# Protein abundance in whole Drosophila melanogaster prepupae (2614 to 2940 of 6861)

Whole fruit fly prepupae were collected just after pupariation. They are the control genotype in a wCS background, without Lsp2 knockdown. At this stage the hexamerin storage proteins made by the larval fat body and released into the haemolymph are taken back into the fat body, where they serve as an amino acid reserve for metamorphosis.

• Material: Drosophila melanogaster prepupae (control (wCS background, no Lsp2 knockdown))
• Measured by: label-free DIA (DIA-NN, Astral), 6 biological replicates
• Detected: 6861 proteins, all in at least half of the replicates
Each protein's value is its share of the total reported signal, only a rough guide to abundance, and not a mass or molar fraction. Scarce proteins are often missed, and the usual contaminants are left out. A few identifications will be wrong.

• Dmel\CG2147 (GEO04367p1) [Q9W3H5]	27 ppm
• TfIIFalpha (General transcription factor IIF subunit 1) [Q05913]	27 ppm
• Rrp40 (Exosome complex component RRP40) [Q8IPX7]	27 ppm
• iPLA2-VIA (phospholipase A2) [Q7KUD4]	27 ppm
• RhoGAP92B (Rho GTPase-activating protein 92B) [Q9VDS5]	27 ppm
• Dmel\CG8613 (RE10908p) [Q5BIA9]	27 ppm
• BcDNA:RE30346 (Uncharacterized protein, isoform C) [Q9VCD9]	27 ppm
• Vps15 (non-specific serine/threonine protein kinase) [Q9VHH2]	27 ppm
• Dmel\CG18178 (GH03795p) [Q9VT38]	27 ppm
• UBL3 (LD03728p) [Q9VXN1]	27 ppm
• trc (Serine/threonine-protein kinase tricornered) [Q9NBK5]	27 ppm
• usp (Protein ultraspiracle) [P20153]	27 ppm
• kumpel (Kin of rumpel, isoform D) [Q9VBK1]	27 ppm
• Dcps (m7GpppX diphosphatase) [Q9VNH5]	27 ppm
• Drat (CG1600-PA) [Q0E9G4]	27 ppm
• Atg4a (Cysteine protease) [M9PBM3]	27 ppm
• Dmel\CG10877 (LP04613p) [Q9VDL4]	27 ppm
• CG32787 (Oligopeptide transporter 1) [Q9W4P6]	27 ppm
• Nepl4 (Neprilysin-like 4) [Q9VME6]	27 ppm
• CG6316 (LD47413p) [Q8SZY9]	27 ppm
• orion (Lethal (1) G0193, isoform B) [Q7KVT8]	27 ppm
• Irk2 (Inwardly rectifying potassium channel 2, isoform D) [E1JIU5]	27 ppm
• CG5822 (LP22840p) [Q7KTP7]	27 ppm
• 13506 (FI23916p1) [Q9W259]	27 ppm
• mRpS30 (GH05406p) [Q9VXP3]	27 ppm
• eIF2Balpha (Translation initiation factor eIF2B subunit alpha) [Q9VAD4]	27 ppm
• AsnS (Asparagine synthetase [glutamine-hydrolyzing]) [Q7KTW9]	27 ppm
• Asph (Aspartyl beta-hydroxylase, isoform L) [A0A0B4KFS5]	27 ppm
• Dmel\CG5608 (Protein VAC14 homolog) [Q9VG59]	27 ppm
• Dmel\CG12279 (Sulfurtransferase) [Q9VG33]	27 ppm
• Dmel\CG5913 (Protein FAM98B) [Q9VBK9]	27 ppm
• Dmel\CG10211 (LD42267p) [Q9VJ80]	27 ppm
• Rtc1 (Probable RNA 3'-terminal phosphate cyclase-like protein) [P56175]	27 ppm
• bmm (Brummer, isoform B) [E1JI03]	27 ppm
• Agpat4 (1-Acylglycerol-3-phosphate O-acyltransferase 4, isoform A) [Q9VV49]	27 ppm
• Dmel\CG14903 (peptidyl-tRNA hydrolase) [Q9VET3]	27 ppm
• Slik (Sterile20-like kinase, isoform F) [B7YZQ1]	27 ppm
• Dmel\CG2972 (RNA-binding protein NOB1) [Q9W2Y4]	27 ppm
• Dmel\CG14434 (CG14434-PA) [Q9W3U9]	27 ppm
• Dmel\CG7724 (GH25466p) [Q9VVE3]	27 ppm
• Scp1 (GH15296p) [Q8MSI2]	27 ppm
• nrm (Neuromusculin, isoform E) [M9NE05]	27 ppm
• Tango11 (Transport and Golgi organization protein 11) [Q961C9]	27 ppm
• dSpb1 (Putative rRNA methyltransferase) [Q9VXK5]	27 ppm
• Srp19 (Signal recognition particle 19 kDa protein) [P49963]	27 ppm
• mRpS6 (Small ribosomal subunit protein bS6m) [Q9VZD5]	27 ppm
• mRpL51 (Large ribosomal subunit protein mL51) [Q9VLJ9]	27 ppm
• Dmel\CG11858 (Peptidyl-prolyl cis-trans isomerase) [Q9VBU4]	27 ppm
• vlc (LD44824p) [Q7K1T1]	27 ppm
• Uba3 (Nedd8-activating enzyme E1 catalytic subunit) [Q9V6U8]	27 ppm
• Kap-alpha1 (Importin subunit alpha) [O76521]	27 ppm
• Dmel\CG43736 (Uncharacterized protein, isoform I) [M9PGK3]	27 ppm
• Jarid2 (Jumonji, AT rich interactive domain protein 2) [Q9VT00]	27 ppm
• UKL (Peptidyl-prolyl cis-trans isomerase) [Q9XYZ6]	26 ppm
• Dmel\CG30197 (GEO08105p1) [Q8MKJ5]	26 ppm
• Dmel\CG10973 (LD28549p) [Q95RI2]	26 ppm
• MBD-R2 (Protein MBD-R2) [Q9VGA4]	26 ppm
• Mon1 (Vacuolar fusion protein MON1 homolog) [Q9VR38]	26 ppm
• mTor (Serine/threonine-protein kinase mTor) [Q9VK45]	26 ppm
• Dmel\CG15201 (GEO11412p1) [Q9VZ24]	26 ppm
• Dmel\CG12213 (Uncharacterized protein, isoform C) [A8JQY2]	26 ppm
• Pss (Phosphatidylserine synthase) [Q9VPD3]	26 ppm
• psidin (Phagocyte signaling-impaired protein) [Q9VDQ7]	26 ppm
• Pgant4 (N-acetylgalactosaminyltransferase 4) [Q8IA42]	26 ppm
• Fdx1 (Adrenodoxin-like protein 1, mitochondrial) [P37193]	26 ppm
• Dmel\CG8460 (Chitinase domain-containing protein 1) [Q9VLS0]	26 ppm
• Dmel\CG7054 (GH14779p) [Q9VD02]	26 ppm
• Nadsyn (Glutamine-dependent NAD(+) synthetase) [Q9VYA0]	26 ppm
• anon2A5 (RE28913p) [Q9VES8]	26 ppm
• Pect (ethanolamine-phosphate cytidylyltransferase) [Q8IP79]	26 ppm
• mon2 (Protein MON2 homolog) [Q9VLT1]	26 ppm
• CG15014 (THUMP domain-containing protein 1 homolog) [Q9VZD8]	26 ppm
• Dmel\CG9344 (U6 snRNA-associated Sm-like protein LSm6) [Q9W2P5]	26 ppm
• Skel (Protein Skeletor, isoforms D/E) [Q9GPJ1]	26 ppm
• anon-WO0118547.80 (FI21342p1) [Q9VJZ1]	26 ppm
• Dmel\CG8475 (Phosphorylase b kinase regulatory subunit) [M9PCI5]	26 ppm
• 312 (Mitochondrial assembly of ribosomal large subunit protein 1) [Q9W0F9]	26 ppm
• Dmel\CG32069 (Immediate early response 3-interacting protein 1) [Q9VTE1]	26 ppm
• CG8907-RB (FI19927p1) [H9ZYQ1]	26 ppm
• Hil (Hillarin) [Q0E908]	26 ppm
• Dmel\CG5068 (Protein phosphatase methylesterase 1) [Q95R98]	26 ppm
• RfC3 (Replication factor C subunit 3) [Q9VKW3]	26 ppm
• ClpP (ATP-dependent Clp protease proteolytic subunit) [Q9VKY3]	26 ppm
• cdi (dual-specificity kinase) [Q9VE06]	26 ppm
• Rab4 (Rab4 protein) [Q7KY04]	26 ppm
• FBgn0053978 (Uncharacterized protein, isoform C) [Q2PDM3]	26 ppm
• AANATL2 (Arylalkylamine N-acetyltransferase-like 2) [Q9VMG0]	26 ppm
• Jheh3 (Epoxide hydrolase) [Q7K1W4]	26 ppm
• Fer2LCH (Ferritin light chain) [Q9VA83]	26 ppm
• Tim23 (SD19278p) [Q8MRW1]	26 ppm
• Tango2 (Transport and Golgi organization protein 2) [Q9VYA8]	26 ppm
• subdued (Anoctamin) [A0A0B4JCY1]	26 ppm
• Ms (Dromyosuppressin) [P61849]	26 ppm
• Dmel\CG5783 (GH05617p) [Q9VJ98]	26 ppm
• Dmel\CG6962 (LD28817p) [Q9VGH0]	26 ppm
• Gk2 (glycerol kinase) [Q9W095]	26 ppm
• msn (non-specific serine/threonine protein kinase) [Q9W002]	26 ppm
• Dmel\CG15445 (LD38858p) [Q9VRF3]	26 ppm
• Dcr-2 (Endoribonuclease Dcr-2) [A1ZAW0]	26 ppm
• mRpS18C (GEO10172p1) [Q9VA81]	26 ppm
• BcDNA:RE30174 (CG16985 protein) [Q9VZZ6]	26 ppm
• Ts (Thymidylate synthase) [O76511]	26 ppm
• Dmel\CG10912 (GH07575p) [Q7K1H9]	26 ppm
• Ccdc58 (Protein MIX23) [Q7KUT5]	25 ppm
• Dmel\CG18585 (Zinc carboxypeptidase A 1) [Q9VLZ2]	25 ppm
• Csp (Cysteine string protein, isoform F) [D0IQJ8]	25 ppm
• mEFTs (Elongation factor Ts, mitochondrial) [Q9VJC7]	25 ppm
• WASp (RE12101p) [Q9VAT0]	25 ppm
• Ptp61F (Tyrosine-protein phosphatase non-receptor type 61F) [Q9W0G1]	25 ppm
• Orp8 (Oxysterol-binding protein) [B7Z0M9]	25 ppm
• Rcd-1 (CCR4-NOT transcription complex subunit 9) [M9PF85]	25 ppm
• mRpS29 (Small ribosomal subunit protein mS29) [Q9W253]	25 ppm
• Dmel\CG3071 (U3 small nucleolar RNA-associated protein 15 homolog) [Q9W4Z9]	25 ppm
• TM9SF2 (Transmembrane 9 superfamily member) [Q9VIK1]	25 ppm
• Papss (PAPS synthetase, isoform E) [Q7KUT8]	25 ppm
• RIC-3 (RIC3 acetylcholine receptor chaperone, isoform C) [Q9W2N4]	25 ppm
• Dmel\CG3909 (Uncharacterized protein) [Q9XZ19]	25 ppm
• Incenp (Inner centromere protein, isoform A) [Q7JRJ9]	25 ppm
• Dmel\CG1824 (Mitochondrial potassium channel ATP-binding subunit) [Q9VYL5]	25 ppm
• dsh (Segment polarity protein dishevelled) [P51140]	25 ppm
• BcDNA:LD24586 (Ribosome biogenesis regulatory protein) [Q8I937]	25 ppm
• Marf (Transmembrane GTPase Marf) [Q7YU24]	25 ppm
• Hem (Membrane-associated protein Hem) [P55162]	25 ppm
• Sdhaf3 (Succinate dehydrogenase assembly factor 3, mitochondrial) [Q8SZ16]	25 ppm
• Vta1 (Vacuolar protein sorting-associated protein VTA1 homolog) [Q9W0B3]	25 ppm
• Syx5 (Syntaxin-5) [Q24509]	25 ppm
• ecd (Protein ecdysoneless) [Q9W032]	25 ppm
• CG1542 (Probable rRNA-processing protein EBP2 homolog) [Q9V9Z9]	25 ppm
• Ubr1 (E3 ubiquitin-protein ligase UBR1) [Q9VX91]	25 ppm
• Dmel\CG12715 (Glycosyltransferase family 92 protein) [Q9VYH4]	25 ppm
• Dmel\CG11313 (CLIP domain-containing serine protease) [A0A0B4KI65]	25 ppm
• ArgRS-m (arginine--tRNA ligase) [Q8SXK2]	25 ppm
• Mvd (Diphosphomevalonate decarboxylase) [Q9VXQ3]	25 ppm
• CG11017 (Uncharacterized protein, isoform F) [Q9VIM1]	25 ppm
• mud (Mushroom body defect, isoform L) [M9PEK6]	25 ppm
• Dmel\CG5290 (FI02004p) [Q9VVM8]	25 ppm
• Dmel\CG10413 (Solute carrier family 12 member 9) [Q9VJ75]	25 ppm
• Bub3 (Bub3, isoform A) [Q9VAJ2]	25 ppm
• Abcd1 (ATP-binding cassette sub-family D member 1) [Q7JUN3]	25 ppm
• Dmel\CG6937 (RRM domain-containing protein) [Q9VCY1]	25 ppm
• flap (Flapper, isoform A) [Q9W294]	25 ppm
• RnrS (Ribonucleoside-diphosphate reductase subunit M2) [P48592]	25 ppm
• Madm (Nuclear receptor-binding protein homolog) [Q9Y0Y6]	25 ppm
• CG10220 (RH47216p) [A1Z9W2]	25 ppm
• PheRS-m (Probable phenylalanine--tRNA ligase, mitochondrial) [O16129]	25 ppm
• Lamtor2 (Ragulator complex protein LAMTOR2 homolog) [Q9V8I2]	25 ppm
• mRpL41 (Large ribosomal subunit protein mL41) [Q7JZM8]	25 ppm
• schlank (LD18904p) [Q9W423]	25 ppm
• barc (Barricade, isoform A) [Q7K204]	25 ppm
• msi (Musashi, isoform D) [Q8IMS8]	25 ppm
• Cpr64Ac (Cuticular protein 64Ac) [Q9VZG0]	25 ppm
• Polr2C (DNA-directed RNA polymerase II subunit RPB3) [O97183]	25 ppm
• Shrm (Protein Shroom) [A1Z9P3]	25 ppm
• Dmel\CG3061 (RH07106p) [Q9VFP0]	25 ppm
• CstF64 (Cleavage stimulation factor 64 kD subunit) [Q9VE52]	25 ppm
• NdufA3 (NADH dehydrogenase [ubiquinone] 1 alpha subcomplex subunit 3) [Q9W380]	25 ppm
• Faf2 (Fas-associated factor 2, isoform A) [Q9VJ58]	25 ppm
• RnpS1 (LD23870p) [Q9VHC0]	25 ppm
• parvin (GH23568p) [Q9VWD0]	25 ppm
• Coq8 (Coenzyme Q8) [Q9VYI6]	25 ppm
• ATP8A (Phospholipid-transporting ATPase) [B7YZF5]	25 ppm
• Lipt1 (LD05679p) [Q8SX78]	25 ppm
• lola (Longitudinals lacking protein, isoforms J/P/Q/S/Z) [Q9V5M6]	25 ppm
• Cpsf6 (Cleavage and polyadenylation specificity factor subunit 6) [Q9VSH4]	25 ppm
• CT7856 (RE68558p) [Q9V4B8]	25 ppm
• adp (Adipose protein) [Q7K7W5]	25 ppm
• Chd1 (Chromodomain-helicase-DNA-binding protein 1) [Q7KU24]	25 ppm
• OtopLa (Otopetrin-like a, isoform G) [M9PJ56]	25 ppm
• Piezo (Piezo-type mechanosensitive ion channel component) [Q8IPG4]	25 ppm
• Enoph (Enolase-phosphatase E1) [Q9VN95]	25 ppm
• Son (Protein Son) [Q9VHB0]	25 ppm
• CG11837 (Probable dimethyladenosine transferase) [Q9VAQ5]	25 ppm
• CHMP2B (Charged multivesicular body protein 2b) [Q9VRJ5]	25 ppm
• Dmel\CG10333 (RNA helicase) [Q9VJ74]	25 ppm
• Nedd8 (Ubiquitin-like protein NEDD8) [Q9VJ33]	25 ppm
• cg12288 (RRM domain-containing protein) [Q9VJG2]	25 ppm
• Rilpl (RILP-like protein homolog) [O76878]	25 ppm
• egr (Tumor necrosis factor family member eiger) [Q8MUJ1]	25 ppm
• Dmel\CG10621 (FI01821p) [Q9VJ32]	25 ppm
• Ugt35A1 (LD21102p) [Q9VGS9]	25 ppm
• Non1 (Nucleolar GTP-binding protein 1) [Q9V411]	25 ppm
• rb (AP-3 complex subunit beta) [Q9W4K1]	24 ppm
• anon-EST:Posey268 (RE33981p) [Q9W5T4]	24 ppm
• BicD (Protein bicaudal D) [P16568]	24 ppm
• Slip1 (Slo-interacting protein 1) [Q8MR31]	24 ppm
• Dmel\CG15514 (Uncharacterized protein, isoform B) [A0A0B4KHE1]	24 ppm
• Cpr66D (Cuticular protein 66D) [Q9VSN3]	24 ppm
• AIF (Putative apoptosis-inducing factor 1, mitochondrial) [Q9VQ79]	24 ppm
• Prat (Amidophosphoribosyltransferase) [Q27601]	24 ppm
• RpL24-like (Probable ribosome biogenesis protein RLP24) [Q9VGN9]	24 ppm
• Dmel\CG14641 (Pre-mRNA-splicing factor RBM22) [Q95RB1]	24 ppm
• Frl (Formin-like protein) [Q9VUC6]	24 ppm
• Vps8 (Vacuolar protein sorting-associated protein 8 homolog) [Q9VRX2]	24 ppm
• mRpL11 (Large ribosomal subunit protein uL11m) [Q9VFJ2]	24 ppm
• anon-WO0140519.52 (LD28380p) [Q8SWW4]	24 ppm
• TTLL12 (LD38689p) [Q7JVG6]	24 ppm
• anon-21Cb (Uncharacterized protein, isoform D) [M9PAY6]	24 ppm
• Gbp3 (GEO08278p1) [Q9VCT2]	24 ppm
• Dlc90F (Dynein light chain Tctex-type) [Q94524]	24 ppm
• Synj (phosphoinositide 5-phosphatase) [Q5U0V7]	24 ppm
• mRpL38 (Large ribosomal subunit protein mL38) [Q9VY48]	24 ppm
• SLIRP1 (GEO13361p1) [Q0KHQ1]	24 ppm
• Dmel\CG5793 (oxaloacetate tautomerase) [Q9VDE2]	24 ppm
• Nup133 (Nuclear pore complex protein Nup133) [Q9VCW3]	24 ppm
• Dmel\CG2186 (Uncharacterized protein, isoform C) [A0A6H2EEJ8]	24 ppm
• RhoGAPp190 (Rho GTPase activating protein p190, isoform E) [M9PHY4]	24 ppm
• ova (Ovaries absent, isoform A) [Q9VL20]	24 ppm
• CtsL3 (cathepsin L) [Q9VNK6]	24 ppm
• RabGGTa (Geranylgeranyl transferase type-2 subunit alpha) [Q9VN77]	24 ppm
• Hat1 (Histone acetyltransferase type B catalytic subunit) [Q0KIB3]	24 ppm
• Ltn1 (E3 ubiquitin-protein ligase listerin) [Q9VW09]	24 ppm
• CG18512 (Uncharacterized protein, isoform E) [Q8IRM1]	24 ppm
• Arts (Artemis, isoform B) [M9PFR8]	24 ppm
• Rnp4F (RNA-binding protein 4F) [Q9W4D2]	24 ppm
• CG17926 (Uncharacterized protein, isoform H) [M9NFP8]	24 ppm
• Dpck (Dephospho-CoA kinase) [Q9VI57]	24 ppm
• aru (Arouser, isoform A) [Q8IPW1]	24 ppm
• Dmel\CG46459 (Mitochondrial nucleoid factor 1) [A0A6H2EGA2]	24 ppm
• Jhbp1 (Juvenile hormone binding protein 1) [Q9VN73]	24 ppm
• CG8745 (Alanine--glyoxylate aminotransferase 2-like) [Q9VU95]	24 ppm
• CG6108 (Uncharacterized protein, isoform O) [M9PDE7]	24 ppm
• pins (LD33695p) [Q9VB22]	24 ppm
• Dmel\CG2680 (RE47284p) [Q9W4W5]	24 ppm
• Nf1 (Neurofibromin 1, isoform B) [Q9VBJ2]	24 ppm
• veil (5'-nucleotidase) [Q7K0L5]	24 ppm
• Nup214 (Nuclear pore complex protein Nup214) [Q9W1X4]	24 ppm
• Dmel\CG10343 (GM16226p) [Q9VJ60]	24 ppm
• EMC3 (ER membrane protein complex subunit 3) [Q9VKR0]	24 ppm
• Pgant1 (Polypeptide N-acetylgalactosaminyltransferase 1) [Q6WV20]	24 ppm
• mPges2 (FI02878p) [Q9V420]	24 ppm
• Dmel\CG1441 (Fatty acyl-CoA reductase) [Q7K3T3]	24 ppm
• Smn (Survival motor neuron protein) [Q9VV74]	24 ppm
• Dmel\CG31637 (LD35051p) [Q9VMC3]	24 ppm
• Ipo9 (Importin-9) [Q9VGP4]	24 ppm
• fra (Frazzled, isoform C) [A0A0B4LEX6]	24 ppm
• Dmel\CG9372 (Phenoloxidase-activating factor 2) [Q9VW19]	24 ppm
• Targ1 (ADP-ribose glycohydrolase OARD1) [Q9VP69]	24 ppm
• CG4364 (Pescadillo homolog) [Q9VL96]	24 ppm
• mRpL22 (Large ribosomal subunit protein uL22m) [Q9VXB5]	24 ppm
• cin (Molybdenum cofactor synthesis protein cinnamon) [P39205]	24 ppm
• Nulp1 (BcDNA.GH11023) [Q9Y109]	24 ppm
• Dmel\CG12093 (AT02196p) [Q9VZX8]	24 ppm
• EMC2A (ER membrane protein complex subunit 2) [Q9VEQ1]	24 ppm
• Ptp10D (Tyrosine-protein phosphatase 10D) [P35992]	23 ppm
• SCaMC [Q0E8F2]	23 ppm
• Arl2 (ADP-ribosylation factor-like protein 2) [Q06849]	23 ppm
• mRpS5 (Small ribosomal subunit protein uS5m) [Q8SYP9]	23 ppm
• Cyp6w1 (Probable cytochrome P450 6w1) [Q9V9L1]	23 ppm
• CG5340 (LD12611p) [Q86B83]	23 ppm
• Fitm2 (Acyl-coenzyme A diphosphatase FITM2) [Q9VRJ2]	23 ppm
• Strica (DREAM) [Q7KHK9]	23 ppm
• Cog2 (Conserved oligomeric Golgi complex subunit 2) [Q9VF78]	23 ppm
• Dmel\CG6013 (GH10002p) [Q9VE08]	23 ppm
• PCNA (Proliferating cell nuclear antigen) [P17917]	23 ppm
• Naxd (ATP-dependent (S)-NAD(P)H-hydrate dehydratase) [Q9VVW8]	23 ppm
• Tep3 (TEP1-F) [Q9VLY7]	23 ppm
• Pex11ab (Peroxin 11) [Q7JZE1]	23 ppm
• BtbVII (BTB-protein-VII, isoform G) [B7Z045]	23 ppm
• raw (Raw, isoform A) [Q9VLI4]	23 ppm
• Abp1 (Drebrin-like protein) [Q9VU84]	23 ppm
• Dmel\CG6040 (Serine-rich adhesin for platelets) [Q9VE02]	23 ppm
• tko (Small ribosomal subunit protein uS12m) [P10735]	23 ppm
• DS01368.1 (RE25285p) [Q7KTB0]	23 ppm
• metro (Menage a trois, isoform C) [B7YZF0]	23 ppm
• RhoGAP18B (Rho GTPase activating protein at 18B, isoform C) [Q9VWL7]	23 ppm
• Grip91 (Gamma-tubulin complex component 3) [Q9XYP8]	23 ppm
• Syx13 (LD27581p) [Q9VU45]	23 ppm
• Dmel\CG8768 (GH17516p) [Q8T0N5]	23 ppm
• Dmel\CG6733 (N-acyl-aliphatic-L-amino acid amidohydrolase) [Q9VCQ9]	23 ppm
• Dmel\CG7519 (RE39629p) [Q9VP29]	23 ppm
• Dmel\CG8468 (SD10469p) [Q7K1L4]	23 ppm
• CG18238 (GH28815p) [Q6NL44]	23 ppm
• l(1)G0020 (RNA cytidine acetyltransferase) [Q9W3C1]	23 ppm
• mRpL19 (Large ribosomal subunit protein bL19m) [Q9VHN6]	23 ppm
• CG6693 (J domain-containing protein CG6693) [Q9VGR7]	23 ppm
• Sgs8 (Salivary glue protein Sgs-8) [P02842]	23 ppm
• p120ctn (Adherens junction protein p120) [Q7PLI0]	23 ppm
• CYC4 (RING-type E3 ubiquitin transferase) [Q7K231]	23 ppm
• ric8a (Chaperone Ric-8) [Q9W358]	23 ppm
• l(1)10Bb (Protein BUD31 homolog) [O97454]	23 ppm
• atos (Protein Atossa) [Q7JXG9]	23 ppm
• Aladin (Aladin) [Q9W351]	23 ppm
• Klp61F (Kinesin-like protein Klp61F) [P46863]	23 ppm
• anon-WO0140519.112 (trypsin) [Q9VPN7]	23 ppm
• GlcAT-I (Galactosylgalactosylxylosylprotein 3-beta-glucuronosyltransferase I) [O97422]	23 ppm
• raptor (Raptor, isoform B) [Q9W437]	23 ppm
• Ect3 (Beta-galactosidase) [Q9VGE7]	23 ppm
• Sodh2 (Sorbitol dehydrogenase) [O96299]	23 ppm
• sky (GTPase-activating protein skywalker) [Q9VIH7]	23 ppm
• Ccp84Aa (Ccp84Aa) [Q9V3L8]	23 ppm
• Rbpn-5 (LD23155p) [Q9W2M0]	23 ppm
• fry (Furry, isoform G) [M9NE70]	23 ppm
• Mat89Ba (Nucleolar protein 6) [Q8IH00]	23 ppm
• SC35 (LD32469p) [Q9V3T8]	23 ppm
• mino (BcDNA.GH07066) [Q9Y137]	23 ppm
• Dis3l2 (Dis3 like 3'-5' exoribonuclease 2, isoform C) [Q9W0T7]	23 ppm
• egg (Histone-lysine N-methyltransferase eggless) [Q32KD2]	23 ppm
• Rs1 (RNA helicase) [Q7JQN4]	23 ppm
• PI31 (Proteasome inhibitor PI31 subunit) [Q9V637]	23 ppm
• Herc4 (HECT and RLD domain containing E3 ubiquitin ligase 4, isoform C) [E8NHA2]	23 ppm
• Src64B (Tyrosine-protein kinase Src64B) [P00528]	23 ppm
• Cul5 (Cullin-5) [Q9VAQ0]	23 ppm
• LeuRS-m (leucine--tRNA ligase) [Q9VZ82]	23 ppm
• AK-3 (arginine kinase) [Q9VF23]	23 ppm
• Dmel\CG15221 (Major facilitator superfamily (MFS) profile domain-containing protein) [Q9VYV0]	23 ppm
• row (Relative of woc, isoform C) [A0A0B4KER0]	23 ppm
• Amy-p/Amy-d (Alpha-amylase A) [P08144]	23 ppm
• scramb2 (Phospholipid scramblase) [Q9VZW1]	23 ppm
• 148274_at (Importin N-terminal domain-containing protein) [Q9VRV9]	23 ppm
• O-fut1 (GDP-fucose protein O-fucosyltransferase 1) [Q9V6X7]	23 ppm
• CT39634 (Interference hedgehog) [Q7KUK9]	23 ppm
• RpLP0-like (Ribosome assembly factor mrt4) [Q7K1Q7]	23 ppm
• BcDNA:RE44624 (RE44624p) [Q8MYY7]	23 ppm
• CG1307 (Probable peptidyl-tRNA hydrolase 2) [O97067]	23 ppm
• Dmel\CG10171 (Transmembrane protein 19) [Q8IQJ7]	23 ppm
• mRpL40 (Large ribosomal subunit protein mL40) [Q9VGP7]	23 ppm
• Dmel\CG6766 (Endoplasmic reticulum lectin 1) [Q9VKC7]	23 ppm
• mRpS34 (Mitochondrial ribosomal protein S34) [Q9VV39]	23 ppm
• Gba1a (Glucosylceramidase) [Q9VCJ4]	22 ppm
• MED26 (Mediator of RNA polymerase II transcription subunit 26) [Q9V4F9]	22 ppm
• ldbr (Lariat debranching enzyme) [Q9VSD7]	22 ppm
• htt (Huntingtin, isoform A) [Q9V3N4]	22 ppm
• Dmel\CG3436 (U5 small nuclear ribonucleoprotein 40 kDa protein) [Q9VPL0]	22 ppm
• GAPsec (TBC1 domain family member 13) [Q9VSM8]	22 ppm
• Trpm (Transient receptor potential cation channel, subfamily M, isoform H) [A0A0B4LGJ2]	22 ppm
• Dmel\CG3505 (CLIP domain-containing serine protease) [Q8SX54]	22 ppm
• RagC-D (GH16429p) [Q7K519]	22 ppm